rfaH, Transcription antitermination protein RfaH, Escherichia coli

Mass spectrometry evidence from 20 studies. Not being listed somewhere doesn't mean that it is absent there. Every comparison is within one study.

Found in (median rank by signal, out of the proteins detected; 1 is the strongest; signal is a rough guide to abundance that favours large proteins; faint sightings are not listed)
- cultured cells; rank 1100 of 2000 (16 studies, middle half 960 to 1500)
- cultured cells (Escherichia coli with Escherichia virus T7); rank 1900 of 2700 (1 study)

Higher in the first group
- Escherichia coli K-12 MG1655 cultures | 5x rnpA49 amplification vs rnpA49 parent, both at 30 C | 1.5x (n=2)

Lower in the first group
- Escherichia coli K-12 cells | editing-deficient IleRS vs wild-type IleRS, both with clpB deletion and valine added | 1.6x (n=4)
- Escherichia coli K-12 cells | valine added vs no addition, editing-deficient IleRS | 1.7x (n=4)
- Escherichia coli K-12 cells | norvaline added vs no addition, editing-deficient IleRS | 1.5x (n=4)

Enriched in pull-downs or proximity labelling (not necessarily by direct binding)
- anti-FLAG pull-downs from Escherichia coli K12 lysate with TEV elution | RpoB-SPA pull-down vs untagged K12 mock pull-down | 85x (n=3, technical repeats)
- anti-FLAG pull-downs from formaldehyde-crosslinked Escherichia coli MG1655 cultures | RpoC-3xFLAG pull-down vs no-FLAG control pull-down | 8.2x (n=3)